Non-lysosomal glucosylceramidase (GBA2) in Homo sapiens

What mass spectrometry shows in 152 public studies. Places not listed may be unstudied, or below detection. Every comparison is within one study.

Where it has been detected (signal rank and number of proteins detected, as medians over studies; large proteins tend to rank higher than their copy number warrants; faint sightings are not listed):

* CA1 region of hippocampus | no. 1300 of 5300 (1 study)
* blood platelets | no. 1200 of 4100 (1 study)
* hippocampus | no. 1400 of 5300 (1 study)
* induced hepatocytes | no. 1400 of 5900 (1 study)
* jejunal enterocytes | no. 1500 of 6200 (1 study)
* intestinal epithelial cell monolayers | no. 1500 of 5500 (1 study)
* intestinal organoid monolayers (Homo sapiens with microbial community) | no. 1600 of 6300 (1 study)
* entorhinal cortex | no. 1400 of 4800 (1 study)
* PNT1A cells | no. 1500 of 5300 (1 study)
* Purkinje cells | no. 1300 of 3400 (1 study)
* Merkel cell carcinoma xenograft tumor (Homo sapiens with Mus musculus) | no. 2300 of 11000 (1 study)
* PC-3 cells | no. 2000 of 7200 (6 studies, 1100 to 3000)
* white matter | no. 2000 of 6900 (1 study)
* brain | no. 1300 of 2500 (2 studies, 250 to 2300)
* jejunal mucosa | no. 2100 of 6400 (1 study)
* umbilical vein endothelial cells | no. 2200 of 6200 (2 studies, 1700 to 2700)
* SW1463 cells | no. 2800 of 8600 (1 study)
* enteroids | no. 2400 of 6300 (1 study)
* HEK293 Flp-In cells | no. 3000 of 8400 (1 study)
* cerebral cortex | no. 2600 of 6200 (2 studies, 2200 to 3000)
* organotypic epidermis | no. 2800 of 6700 (1 study)
* substantia nigra | no. 2400 of 5000 (2 studies, 2100 to 2700)
* occipital cortex | no. 2100 of 3800 (1 study)
* prefrontal cortex | no. 3200 of 8500 (1 study)
* intestine | no. 1800 of 2600 (1 study)
* iPSC-derived cortical neurons | no. 2500 of 4600 (1 study)
* platelets | no. 2200 of 3500 (4 studies, 580 to 2300)
* cerebellum | no. 2300 of 3700 (3 studies, 2000 to 2400)
* perirhinal cortex | no. 2600 of 4900 (1 study)
* monocyte-derived macrophages | no. 2900 of 5700 (1 study)
* Huh7 cells (Homo sapiens with SARS coronavirus) | no. 3100 of 6500 (1 study)
* stratum corneum | no. 2300 of 3500 (1 study)
* frontal cortex | no. 2500 of 4100 (3 studies, 1400 to 3600)
* colon goblet cells | no. 3300 of 6800 (1 study)
* jejunal enteroids | no. 3300 of 6700 (1 study)
* hTERT RPE-1 cells | no. 2600 of 3800 (1 study)
* iPSC-derived endothelial cells | no. 3400 of 6700 (1 study)
* induced neurons | no. 3600 of 7600 (3 studies, 3000 to 4100)
* kidney | no. 3300 of 6400 (1 study)
* temporal lobe | no. 2600 of 3800 (1 study)
* embryoid bodies | no. 4100 of 9500 (1 study)
* colon organoids | no. 3700 of 7400 (1 study)
* brain endothelial cells | no. 4000 of 8500 (1 study)
* blood outgrowth endothelial cells | no. 4000 of 8300 (1 study)
* HUVEC | no. 3800 of 7500 (4 studies, 1700 to 5300)
* heart left ventricle | no. 3600 of 6800 (2 studies, 3400 to 3800)
* Huh7 cells (Homo sapiens with MERS coronavirus) | no. 3700 of 6900 (1 study)
* hepatocytes | no. 3200 of 5100 (1 study)
* 22Rv1 cells | no. 3600 of 6300 (2 studies, 3000 to 4200)
* HEK293 cells | no. 4400 of 9200 (2 studies, 3200 to 5500)
* cortical organoids | no. 3600 of 6100 (1 study)
* endothelial colony forming cells | no. 4200 of 8300 (1 study)
* LS180 cells | no. 4800 of 11000 (1 study)
* temporal cortex | no. 3200 of 4800 (2 studies, 2800 to 3600)
* SH-SY5Y cells | no. 4400 of 9000 (4 studies, 2400 to 5800)
* iPSC-derived cardiomyocytes | no. 4900 of 11000 (1 study)
* placenta barrier model | no. 3900 of 7000 (1 study)
* A549 cells (Homo sapiens with Influenza A virus) | no. 4400 of 8600 (1 study)
* kidney cortex | no. 3800 of 6200 (1 study)
* THP-1 macrophages (Homo sapiens with Vaccinia virus) | no. 4100 of 7200 (1 study)
* D283 Med cells | no. 4800 of 9600 (1 study)
* cardiac endothelial cells | no. 4500 of 8400 (1 study)
* HEK293T cells | no. 4500 of 8200 (2 studies, 2000 to 6900)
* Huh7 cells | no. 4400 of 7900 (6 studies, 3900 to 5200)
* aortic endothelial cells | no. 4600 of 8600 (1 study)
* THP-1 macrophages | no. 4200 of 7100 (1 study)
* liver | no. 3700 of 5400 (2 studies, 3600 to 3800)
* cultured breast cell line | no. 4200 of 6900 (1 study)
* MDA-MB-468 cells | no. 4800 of 8800 (2 studies, 4600 to 4900)
* myocardium | no. 4000 of 6000 (1 study)
* MM.1S cells | no. 4700 of 8300 (1 study)
* iPSC-derived neurons | no. 4300 of 6900 (5 studies, 1000 to 4500)
* induced pluripotent stem cells | no. 4600 of 7800 (6 studies, 3200 to 6200)
* glioma stem cells | no. 4400 of 7000 (1 study)
* LS174T cells | no. 4100 of 6000 (1 study)
* NCI-H929 cells | no. 4900 of 8500 (1 study)
* Huh7 cells (Homo sapiens with Severe acute respiratory syndrome coronavirus 2) | no. 4600 of 7600 (1 study)
* peripheral blood mononuclear cells | no. 4200 of 6300 (1 study)
* kidney tubulointerstitium | no. 4400 of 6800 (1 study)
* patient-derived tumoroids | no. 4300 of 6600 (1 study)
* liver endothelial cells | no. 4900 of 8400 (1 study)
* left ventricle | no. 4400 of 6700 (2 studies, 4100 to 4700)
* prostate cancer cells | no. 5400 of 9600 (1 study)
* lung endothelial cells | no. 5100 of 8500 (1 study)
* kidney endothelial cells | no. 5100 of 8500 (1 study)
* medulloblastoma | no. 5100 of 8200 (1 study)
* medulloblastoma tumor | no. 5100 of 8300 (1 study)
* OCI-Ly1 cells | no. 5000 of 7900 (1 study)
* MCF-7 cells | no. 5000 of 7800 (1 study)
* KM12SM cells | no. 4600 of 6700 (1 study)
* SK-MEL-28 cells | no. 5900 of 11000 (1 study)
* transplanted colon organoids | no. 4700 of 6700 (1 study)
* H441 cells | no. 5000 of 7600 (1 study)
* prostate cancer organoids | no. 4900 of 7100 (1 study)
* KBM-7 cells | no. 5100 of 7500 (1 study)
* cerebral organoids | no. 5200 of 7800 (1 study)
* HepG2 cells | no. 5300 of 8000 (6 studies, 2300 to 6400)
* MIA PaCa-2 cells | no. 5600 of 8600 (1 study)
* LNCaP cells | no. 5200 of 7600 (2 studies, 4300 to 6100)
* BE(2)-C cells | no. 5200 of 7400 (1 study)
* HAP1 cells | no. 5600 of 8500 (3 studies, 4800 to 6600)
* hippocampal graft (Homo sapiens with Mus musculus) | no. 5300 of 7600 (1 study)
* iPSC-derived dopaminergic neurons | no. 5700 of 8800 (1 study)
* 1321N1 cells | no. 6400 of 11000 (1 study)
* U2OS cells | no. 5800 of 8700 (1 study)
* HT-1080 cells | no. 5900 of 8900 (1 study)
* NCI-H660 cells | no. 6200 of 9500 (1 study)
* iPSC-derived neural cells | no. 5800 of 8300 (1 study)
* HT-29 cells | no. 6200 of 9400 (2 studies, 5700 to 6700)
* MDA-MB-231 cells | no. 6200 of 9400 (1 study)
* MAST109 cells | no. 6000 of 8700 (1 study)
* kidney tubular epithelial cells | no. 6400 of 9200 (1 study)

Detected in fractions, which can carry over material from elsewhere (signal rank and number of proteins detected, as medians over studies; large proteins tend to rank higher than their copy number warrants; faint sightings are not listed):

* brain white matter, myelin | no. 1100 of 4600 (1 study)

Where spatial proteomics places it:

* plasma membrane (UniProt gives endoplasmic reticulum and Golgi) | U2OS cells, SGBS adipocytes
* endoplasmic reticulum | HEK293 cells, iNeurons
* nuclear outer membrane-endoplasmic reticulum membrane network | HEK293 cells

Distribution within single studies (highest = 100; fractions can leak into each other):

* SK-BR-3 cells 100, HCC1569 cells 99, HCC70 cells 71, HCC1187 cells 63, down to HCC1954 cells 50
* SUP-B15 cells 100, TALL-104 cells 85, BE-13 cells 84, COG-LL-355h cells 81, down to COG-LL-394h cells 34
* fractions of HEK293T cells: whole 100, REEP5-positive ER membrane vesicles 62, microsomes 53

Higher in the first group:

* 22Rv1 prostate cancer cells vs benign RWPE-1 cells, both in MEM, in human 22Rv1 prostate cancer cells vs human RWPE-1 benign prostate epithelial cells: 1.8x (n=3)
* 3D culture vs 2D adherent culture, control shGFP cells, in human A673 Ewing sarcoma cells: 1.5x (n=3)
* differentiated cells vs stem cells, in differentiated epithelial cells of human colon organoids grown in vitro vs stem cells of human colon organoids grown in vitro: 2.6x (n=3)
* cortical organoids (IDMA medium) vs undifferentiated iPSCs, in 10-week cortical organoids differentiated from human induced pluripotent stem cells vs human induced pluripotent stem cells (UCLiOO017-A-1 line): 2.7x (n=3)
* cortical organoids (BrainPhys medium) vs undifferentiated iPSCs, in 10-week cortical organoids differentiated from human induced pluripotent stem cells vs human induced pluripotent stem cells (UCLiOO017-A-1 line): 3.8x (n=3)
* covalent PIN1 inhibitor CL41 vs DMSO, in cultured human cells: 1.6x (n=2)
* covalent PIN1 inhibitor CL71 vs DMSO, in cultured human cells: 1.7x (n=2)
* Torin plus ATR inhibitor vs Torin alone, in cultured human cells (FamC set): 1.5x (n=4)
* chronic heat stress 39 °C for 1 day vs 37 °C, wild type, in human HEK293T cells: 1.5x (n=3)
* chronic heat stress 39 °C for 4 days vs 37 °C, wild type, in human HEK293T cells: 2.5x (n=3)
* chronic heat stress 39 °C for 4 days vs 37 °C, Hsp90α knockout, in human HEK293T cells: 2.1x (n=3)
* chronic heat stress 39 °C for 4 days vs 37 °C, Hsp90β knockout, in human HEK293T cells: 1.6x (n=3)
* PHD2 and GSTP1 double knockout vs control, in human HT29 colorectal cancer cells: 1.6x (n=3)
* induced hepatocytes vs iPSCs, both control, in induced hepatocytes differentiated from human iPSCs in culture vs human induced pluripotent stem cells: 3.3x (n=5)
* Ngn2-induced neurons (18 days) vs hiPSCs, in human hiPSC-derived Ngn2-induced neurons vs human hiPSCs: 6.5x (n=2)
* day 8 vs day 0 of neuronal differentiation, in H9 human embryonic stem cells differentiating into induced neurons by NGN2 induction: 1.4x (n=2)
* day 10 vs day 0 of neuronal differentiation, in H9 human embryonic stem cells differentiating into induced neurons by NGN2 induction: 1.4x (n=2)
* day 12 vs day 0 of neuronal differentiation, in H9 human embryonic stem cells differentiating into induced neurons by NGN2 induction: 1.7x (n=2)
* day 7 of neuronal induction vs undifferentiated iPSCs, in human iPSC-derived cells carrying doxycycline-inducible NGN2, cultured feeder-free: 2.1x (n=3)
* day 14 of neuronal induction vs undifferentiated iPSCs, in human iPSC-derived cells carrying doxycycline-inducible NGN2, cultured feeder-free: 2.3x (n=3)
* iPSC 201B7 vs parental dermal fibroblasts, in human induced pluripotent stem cells 201B7 vs human dermal fibroblasts HDF1388 in culture: 2.3x (n=3)
* day 3 of neuronal differentiation vs undifferentiated iPSCs, in human KOLF2.1J iPSCs differentiated into neurons in culture: 1.6x (n=5)
* day 7 of neuronal differentiation vs undifferentiated iPSCs, in human KOLF2.1J iPSCs differentiated into neurons in culture: 4.7x (n=5)
* day 10 of neuronal differentiation vs undifferentiated iPSCs, in human KOLF2.1J iPSCs differentiated into neurons in culture: 4x (n=5)
* day 14 of neuronal differentiation vs undifferentiated iPSCs, in human KOLF2.1J iPSCs differentiated into neurons in culture: 4.4x (n=5); this study has 2 more such comparisons
* day 5 vs day 0 of doxycycline-induced NGN3 differentiation, in human NGN3-inducible iPSC-derived neurons (NGN3m line) differentiated in culture: 1.9x (n=3)
* day 9 of differentiation vs day 0 iPSCs, in human Ff-I01 iPSCs differentiated into hepatocyte-like cells in 2D culture: 1.5x (n=3)
* day 11 of differentiation vs day 0 iPSCs, in human Ff-I01 iPSCs differentiated into hepatocyte-like cells in 2D culture: 2.6x (n=3)
* day 13 of differentiation vs day 0 iPSCs, in human Ff-I01 iPSCs differentiated into hepatocyte-like cells in 2D culture: 3.4x (n=3)
* day 17 of differentiation vs day 0 iPSCs, in human Ff-I01 iPSCs differentiated into hepatocyte-like cells in 2D culture: 2.3x (n=2)
* day 21 of differentiation vs day 0 iPSCs, in human Ff-I01 iPSCs differentiated into hepatocyte-like cells in 2D culture: 2.8x (n=3)
* basal-out suspension culture vs Matrigel culture, both in differentiation medium for 6 days, in human jejunal enteroids derived from adult stem cells: 3.4x (n=4)
* apical-out suspension culture vs Matrigel culture, both in differentiation medium for 6 days, in human jejunal enteroids derived from adult stem cells: 5.7x (n=4)
* erdafitinib-resistant vs parental, in human JMSU1 bladder cancer cells: 2.2x (n=3)
* pitavastatin (24 h) vs DMSO, in BRAF-inhibitor resistant cells, in human K029A melanoma cells: 1.3x (n=3)
* 10 nM R1881 vs ethanol vehicle, in human LNCaP cells grown in charcoal-stripped serum medium: 2.2x (n=3)
* CD44 siRNA knockdown vs control, in human MDA-MB-468 breast cancer cells: 1.3x (n=3)
* 5 uM brequinar (24 h) vs DMSO, in human PaTu-8902 pancreatic cancer cells: 1.4x (n=3)
* 5 uM brequinar (24 h) vs DMSO, in human PaTu-8988T pancreatic cancer cells: 2.6x (n=3)
* PC3 prostate cancer cells vs benign RWPE-1 cells, both in MEM, in human PC3 prostate cancer cells vs human RWPE-1 benign prostate epithelial cells: 13x (n=3)
* compound T (48 h) vs DMSO, in human PC3 cells: 1.6x (n=3)
* retinoic acid in 10% FBS for 6 days vs undifferentiated, in human SH-SY5Y neuroblastoma cells: 2.6x (n=3)
* retinoic acid then retinoic acid plus TPA in 10% FBS for 6 days vs undifferentiated, in human SH-SY5Y neuroblastoma cells: 2.6x (n=3)
* retinoic acid then retinoic acid plus TPA in 3% FBS for 6 days vs undifferentiated, in human SH-SY5Y neuroblastoma cells: 2.4x (n=3)

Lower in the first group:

* EBV infection (4 days) vs uninfected, in primary B cells isolated from human peripheral blood and cultured: 2.2x (n=3)
* EBV infection (7 days) vs uninfected, in primary B cells isolated from human peripheral blood and cultured: 2.5x (n=3)
* STBD1 siRNA knockdown vs control siRNA, in human clear cell renal cell carcinoma (ccRCC) cell line cells: 1.9x (n=3)
* 1% O2 vs 20% O2 for 7 days, in primary human coronary artery endothelial cells cultured for 7 days: 2x (n=5)
* Torin vs DMSO, in cultured human cells (FamC set): 1.5x (n=4)
* CB039 (24 h) vs DMSO, in human HCT-116 colon cancer cells: 1.6x (n=4)
* CB093 (24 h) vs DMSO, in human HCT-116 colon cancer cells: 1.8x (n=4)
* 25 µM mitragynine (24 h) vs DMSO vehicle, in human HT-29 colorectal adenocarcinoma cells: 1.8x (n=5)
* chronic BRAF-inhibitor resistant vs parental, both DMSO-treated, in human K029A melanoma cells: 1.8x (n=3)
* long-term zinc treatment vs untreated, in human PC-3 prostate cancer cells: 2.7x (n=3)
* TBXT-inhibiting DARPin D4 vs control DARPin E3_5, both with non-targeting sgRNA, in human UM-Chor1 chordoma cells expressing Cas9: 1.6x (n=3)

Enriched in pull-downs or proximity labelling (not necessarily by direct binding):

* SLC6A8 wild-type pull-down vs GFP alone, in Strep-Tactin pull-downs from human HEK293 Jump-In cells expressing Strep-HA tagged bait: quantified only in SLC6A8 WT (n=2)
* TurboID-TMEM120A vs TurboID-NES, in streptavidin pull-downs from ER membrane fractions of human HEK293T cells treated with oleic acid: 10x (n=3)

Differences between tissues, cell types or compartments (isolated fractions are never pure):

* density fraction 4 (endo-lysosomal-enriched EVs) vs fraction 1 (plasma membrane-enriched EVs), in extracellular vesicles isolated by density gradient from postmortem brain tissue of individuals with Alzheimer's disease: 1.7x higher (n=8)
* membrane/organelle fraction vs cytosol, resting cells, in Homo sapiens CD4+ T cells: 3.6x higher (n=3)
* microsomes vs cell lysate, in human HEK293T cells expressing cleavable epitope-tagged REEP5: 1.9x lower (n=3)
* hepatic stellate cells vs hepatocytes, in Homo sapiens: 7.5x lower (n=3)
* HUVECs vs iPSCs, in Homo sapiens: 3.4x higher (n=3)

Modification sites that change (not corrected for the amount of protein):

* S882 phosphorylation (Q9HCG7): SCF (8 min) vs untreated, in human skin-derived mast cells cultured from skin: 15x higher (n=3)
* S882 phosphorylation (Q9HCG7): SCF (30 min) vs untreated, in human skin-derived mast cells cultured from skin: 15x higher (n=3)
* S882 phosphorylation (Q9HCG7): SCF (8 min) vs untreated, in human skin-derived mast cells cultured from foreskin tissue: 15x higher (n=3)
* S882 phosphorylation (Q9HCG7): SCF (30 min) vs untreated, in human skin-derived mast cells cultured from foreskin tissue: 15x higher (n=3)